Proteins alkylated by the clickable artemisinin probe AA2 in Plasmodium falciparum-infected human red blood cells

Infected human red blood cells were exposed for one hour to AA2, an artemisinin analogue bearing an alkyne handle, or to DMSO vehicle. Artemisinins contain an endoperoxide bridge that is activated by heme iron inside the parasite, producing radicals that covalently alkylate proteins. Tagged proteins were clicked onto azide beads, washed stringently and digested on the beads. Proteins enriched over the vehicle pull-down are candidate artemisinin targets.

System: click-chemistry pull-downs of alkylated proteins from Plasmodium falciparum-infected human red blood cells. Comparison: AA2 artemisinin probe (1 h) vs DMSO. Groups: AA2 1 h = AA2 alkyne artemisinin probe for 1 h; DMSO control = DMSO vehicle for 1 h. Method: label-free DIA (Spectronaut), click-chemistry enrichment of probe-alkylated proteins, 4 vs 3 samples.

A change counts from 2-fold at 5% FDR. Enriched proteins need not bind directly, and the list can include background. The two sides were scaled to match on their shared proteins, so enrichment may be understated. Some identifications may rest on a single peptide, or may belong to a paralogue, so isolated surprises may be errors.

Of 928 proteins compared, 1 was enriched.

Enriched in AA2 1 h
ras-related protein Rab-11A (PF3D7_1320600): 3300-fold.

The single protein that clears the significance threshold is the parasite small GTPase Rab-11A, which works in vesicle trafficking. It is captured very strongly by this artemisinin probe.